# Leukocyte surface antigen CD47 (Cd47) in Mus musculus [Q61735] (entries 1 to 198 of 396)

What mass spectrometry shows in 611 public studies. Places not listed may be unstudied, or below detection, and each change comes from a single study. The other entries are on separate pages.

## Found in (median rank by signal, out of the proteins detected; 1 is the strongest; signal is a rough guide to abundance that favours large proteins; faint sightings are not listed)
liver endothelial cells	no. 220 of 4100 (1 study)
superior mesenteric artery	no. 170 of 2400 (1 study)
mixed forebrain culture	no. 200 of 3300 (1 study)
liver-recruited macrophages	no. 280 of 4600 (1 study)
corpus callosum	no. 330 of 5100 (2 studies, 250 to 410)
bone marrow	no. 430 of 6200 (3 studies, 260 to 1800)
blood myeloid cells	no. 420 of 6000 (1 study)
frontal cortex	no. 410 of 5400 (2 studies, 390 to 430)
mast cells	no. 470 of 6600 (1 study)
Hoxb8-derived neutrophils	no. 380 of 3900 (1 study)
hematopoietic progenitor cells	no. 500 of 6600 (1 study)
activated T cells	no. 340 of 2300 (1 study)
cortex	no. 490 of 4200 (3 studies, 400 to 600)
fetal liver HSPCs	no. 480 of 3800 (1 study)
gonadal white adipose tissue	no. 260 of 1000 (1 study)
monocytic MDSCs	no. 340 of 1900 (1 study)
γδT17 cells	no. 620 of 6100 (1 study)
dentate gyrus granule cell layer	no. 490 of 3700 (1 study)
bone marrow neutrophils	no. 470 of 3400 (3 studies, 430 to 1700)
subcutaneous adipose tissue	no. 760 of 8700 (1 study)
primary neurons	no. 780 of 9200 (1 study)
cerebellum	no. 650 of 6000 (7 studies, 400 to 1600)
visceral adipose tissue	no. 800 of 8700 (1 study)
gonadal white adipocytes	no. 760 of 7600 (1 study)
thalamus	no. 650 of 5200 (2 studies, 470 to 820)
hypothalamus	no. 650 of 5000 (8 studies, middle half 610 to 750)
lung endothelial cells	no. 280 of 900 (1 study)
preMegE bone marrow progenitors	no. 610 of 4200 (1 study)
Neuro-2a cells	no. 790 of 6900 (3 studies, 750 to 3000)
spinal cord macrophages	no. 870 of 8400 (1 study)
brain endothelial cells	no. 680 of 4900 (4 studies, 550 to 750)
macrophages	no. 730 of 5500 (2 studies, 670 to 790)
femur	no. 810 of 6200 (1 study)
blood progenitor cells	no. 930 of 8300 (1 study)
striatum	no. 720 of 4900 (10 studies, middle half 460 to 790)
hippocampal CA pyramidal cell layer	no. 630 of 3800 (1 study)
cortical neurons	no. 740 of 4700 (7 studies, 170 to 3200)
back skin dermis	no. 470 of 1900 (1 study)
motor cortex	no. 500 of 2100 (1 study)
kidney glomerulus	no. 1100 of 8800 (1 study)
skeletal muscle endothelial cells	no. 330 of 810 (1 study)
sciatic nerve	no. 940 of 6400 (5 studies, 770 to 2000)
glomerular endothelial cells	no. 760 of 4000 (1 study)
hippocampus	no. 760 of 4100 (39 studies, middle half 640 to 1100)
brain	no. 850 of 5000 (41 studies, middle half 600 to 1500)
cerebral cortex	no. 860 of 5000 (13 studies, middle half 700 to 960)
Th17 cells	no. 820 of 4600 (2 studies, 770 to 880)
epididymal white adipose tissue	no. 960 of 6200 (3 studies, 650 to 2200)
caudate putamen	no. 480 of 1500 (1 study)
hippocampal neurons	no. 1100 of 7300 (2 studies, 380 to 1800)
nucleus accumbens	no. 500 of 1500 (3 studies, 460 to 1100)
astrocytes	no. 1100 of 6800 (2 studies, 220 to 1900)
AML cells	no. 960 of 5600 (1 study)
thoracic aorta	no. 1200 of 7900 (1 study)
medial prefrontal cortex	no. 640 of 2400 (1 study)
spinal cord	no. 950 of 5300 (2 studies, 910 to 990)
lung	no. 990 of 5400 (20 studies, middle half 710 to 2200)
medial forebrain bundle	no. 520 of 1500 (1 study)
aortic root	no. 670 of 2400 (1 study)
aorta	no. 720 of 2800 (4 studies, 350 to 1100)
thymus	no. 1200 of 7800 (3 studies, 900 to 2700)
CD8+ T cells	no. 1100 of 6600 (13 studies, middle half 960 to 1700)
glomeruli	no. 1400 of 9700 (1 study)
mesangial cells	no. 830 of 3500 (1 study)
cardiomyocytes	no. 1100 of 5800 (2 studies, 470 to 1700)
dorsal root ganglion	no. 1300 of 7900 (3 studies, 1100 to 1600)
spleen	no. 1100 of 6300 (12 studies, middle half 780 to 1500)
pelvis	no. 1100 of 6100 (1 study)
hippocampal slice culture	no. 600 of 1800 (1 study)
bone marrow stromal cells	no. 400 of 800 (1 study)
lineage-negative bone marrow cells	no. 910 of 4000 (1 study)
subcutaneous white adipose tissue	no. 1100 of 6100 (3 studies, 1000 to 3400)
T-cell blasts	no. 930 of 4100 (1 study)
natural killer cells	no. 990 of 4600 (1 study)
forearm bone	no. 1200 of 6400 (1 study)
splenic red pulp macrophages	no. 1200 of 6400 (1 study)
circle of Willis	no. 940 of 4000 (1 study)
ear dermis	no. 660 of 2000 (1 study)
olfactory bulb	no. 910 of 3600 (3 studies, 850 to 2600)
cytotoxic T cells	no. 1200 of 6600 (5 studies, 800 to 1400)
cultured hippocampal neurons	no. 1000 of 4400 (1 study)
CD4+ T cells	no. 1200 of 6600 (8 studies, middle half 980 to 2000)
GT1-7 cells	no. 940 of 3700 (1 study)
heart endothelial cells	no. 440 of 820 (1 study)
Hoxb8-derived macrophages	no. 1100 of 5100 (2 studies, 600 to 1600)
middle cerebral artery	no. 510 of 1100 (1 study)
small mesenteric artery	no. 510 of 1100 (1 study)
preCFU-E bone marrow progenitors	no. 1100 of 4400 (1 study)
synovial fluid	no. 700 of 2000 (1 study)
LSK hematopoietic stem and progenitor cells	no. 620 of 1500 (1 study)
ventral mesencephalon	no. 610 of 1500 (1 study)
blood basophils	no. 980 of 3700 (1 study)
peritoneal mast cells	no. 1100 of 4700 (1 study)
3T3-L1 adipocytes	no. 900 of 3000 (1 study)
bone marrow-derived macrophages	no. 1200 of 5600 (10 studies, middle half 1000 to 1800)
alveolar macrophages	no. 1100 of 4000 (1 study)
calvaria	no. 1200 of 4600 (1 study)
pulmonary artery smooth muscle cells	no. 800 of 2200 (1 study)
retina	no. 1100 of 4500 (12 studies, middle half 910 to 1600)
jejunum	no. 1500 of 7600 (2 studies, 680 to 2300)
Purkinje cells	no. 890 of 2600 (1 study)
embryonic cerebral cortex	no. 1400 of 6200 (2 studies, 1000 to 1700)
pancreatic cancer cells	no. 1500 of 7100 (1 study)
cultured microglia	no. 1500 of 7000 (1 study)
leukemia stem cells	no. 1400 of 6100 (2 studies, 1200 to 1700)
Hoxb8 progenitor cells	no. 1300 of 4800 (1 study)
mammary xenograft tumor (Homo sapiens with Mus musculus)	no. 1700 of 8100 (1 study)
urine	no. 850 of 2000 (1 study)
prefrontal cortex	no. 1500 of 5600 (4 studies, 620 to 1900)
hepatocytes	no. 1600 of 6600 (3 studies, 820 to 3600)
cortical thymic epithelial cells	no. 1100 of 2900 (1 study)
small intestine	no. 1700 of 6900 (1 study)
peritoneal exudate cells	no. 1400 of 4700 (1 study)
ventral tegmental area	no. 1200 of 3200 (1 study)
pre-B cells	no. 1100 of 3000 (2 studies, 720 to 1500)
activated B cells	no. 1800 of 7800 (2 studies, 1300 to 2300)
Ba/F3 cells	no. 1400 of 4900 (3 studies, 780 to 1900)
brown adipose tissue	no. 1400 of 4600 (9 studies, middle half 1300 to 1700)
forebrain	no. 1400 of 4700 (2 studies, 590 to 2300)
tendon	no. 1000 of 2300 (1 study)
peritoneal macrophages	no. 1700 of 6800 (1 study)
forepaw	no. 1200 of 3500 (1 study)
suprachiasmatic nucleus	no. 830 of 1500 (1 study)
lung neutrophils	no. 1400 of 4000 (2 studies, 670 to 2100)
LLC cells	no. 1600 of 5500 (1 study)
cerebrospinal fluid	no. 900 of 1600 (2 studies, 750 to 1000)
lymph node fibroblastic reticular cells	no. 1200 of 2800 (1 study)
heart	no. 1500 of 4400 (21 studies, middle half 1100 to 1900)
lung fibroblasts	no. 1900 of 7100 (1 study)
spinal cord stem cell cultures	no. 2000 of 7700 (1 study)
reticulocytes	no. 1000 of 2000 (1 study)
cortico-hippocampal neurons	no. 1500 of 3800 (1 study)
naive CD8+ T cells	no. 1600 of 4700 (2 studies, 1300 to 2000)
neural retina	no. 1900 of 6200 (2 studies, 1400 to 2300)
forebrain excitatory neurons	no. 1600 of 4700 (1 study)
C2C12 myotubes	no. 1500 of 3800 (3 studies, 820 to 2300)
muscle stem cells	no. 1800 of 5900 (2 studies, 630 to 3000)
activated splenocytes	no. 1700 of 5000 (1 study)
T cells	no. 1700 of 5100 (4 studies, 1000 to 2700)
paw skin	no. 2000 of 6900 (2 studies, 1800 to 2200)
B cells	no. 2000 of 6800 (2 studies)
trachea	no. 870 of 1300 (1 study)
cecal submucosal edema	no. 1100 of 2100 (1 study)
pancreatic islets	no. 2100 of 7200 (4 studies, 1400 to 3000)
cortical cultures (Mus musculus with Human alphaherpesvirus 1)	no. 1600 of 4100 (1 study)
cortical cultures	no. 1600 of 4200 (1 study)
Hepa 1-6 cells	no. 1900 of 6100 (2 studies, 1400 to 2400)
skeletal muscle	no. 1600 of 3900 (6 studies, 930 to 3100)
heart infarct border zone	no. 1300 of 2900 (1 study)
hepatoma cells	no. 2300 of 8600 (1 study)
Th2 cells	no. 2100 of 7200 (2 studies, 1900 to 2400)
tenocytes	no. 2000 of 6200 (1 study)
glomerulus	no. 1800 of 5100 (4 studies, 330 to 3100)
podocytes	no. 1900 of 5500 (2 studies, 1400 to 2300)
kidney	no. 1800 of 5200 (20 studies, middle half 1600 to 2200)
left atrium	no. 1800 of 5300 (2 studies, 1800 to 1900)
dentate gyrus	no. 1600 of 3800 (2 studies, 1400 to 1700)
iKras PDAC cells	no. 1900 of 5100 (1 study)
left ventricle	no. 1800 of 4900 (4 studies, 1500 to 2600)
colon	no. 1600 of 3700 (8 studies, middle half 1500 to 1700)
pancreas	no. 2300 of 7400 (2 studies)
stomach	no. 2400 of 8000 (2 studies, 2000 to 2800)
kidney tubules	no. 2100 of 6100 (2 studies, 2000 to 2200)
RAW264.7 cells	no. 2000 of 5300 (3 studies, 880 to 3400)
marginal zone B cells	no. 1900 of 4900 (1 study)
blood plasma	no. 1300 of 2400 (1 study)
splenic marginal zone B cells	no. 1900 of 4900 (1 study)
intestinal epithelial cells	no. 2300 of 7300 (1 study)
skin fibroblasts	no. 2000 of 5400 (1 study)
liver	no. 2000 of 5400 (56 studies, middle half 1800 to 2500)
lymph node T cells	no. 2300 of 7000 (1 study)
liver sinusoidal endothelial cells	no. 2300 of 6500 (1 study)
neuroblastoma tumor	no. 2600 of 8200 (2 studies, 2000 to 3100)
right ventricle	no. 2000 of 4900 (3 studies, 1700 to 2500)
right atrium	no. 2100 of 5500 (2 studies, 2000 to 2300)
embryonic fibroblasts	no. 2300 of 6600 (16 studies, middle half 2000 to 3300)
nucleus pulposus	no. 1900 of 4300 (1 study)
skin	no. 2200 of 5500 (2 studies, 1600 to 2800)
primary hepatocytes	no. 2100 of 4900 (2 studies, 1700 to 2400)
naive CD4+ T cells	no. 1700 of 3100 (1 study)
heart left ventricle	no. 2000 of 4200 (5 studies, 1200 to 3300)
fibroblasts	no. 2400 of 6400 (2 studies, 2100 to 2800)
spleen T cells	no. 1800 of 3300 (1 study)
ovary	no. 2500 of 6900 (2 studies, 2300 to 2700)
intestine	no. 2400 of 6000 (4 studies, 1000 to 3100)
spleen B cells	no. 2400 of 5900 (2 studies, 1700 to 3100)
MIN6 cells	no. 2900 of 8300 (1 study)
induced regulatory T cells	no. 1900 of 3800 (1 study)
bEnd.3 cells	no. 2300 of 5300 (2 studies, 1400 to 3200)
J774A.1 cells	no. 2400 of 5900 (1 study)
sublingual gland	no. 2000 of 3900 (1 study)
diaphragm	no. 2500 of 6100 (1 study)
full-grown oocytes	no. 2100 of 4200 (1 study)
preosteoclasts	no. 2400 of 5600 (1 study)
NIH-3T3 cells	no. 2500 of 5800 (4 studies, 2100 to 2600)
submandibular gland	no. 2000 of 3900 (1 study)
ileum	no. 2100 of 3800 (2 studies, 730 to 3400)
LM3 cells	no. 2500 of 5800 (1 study)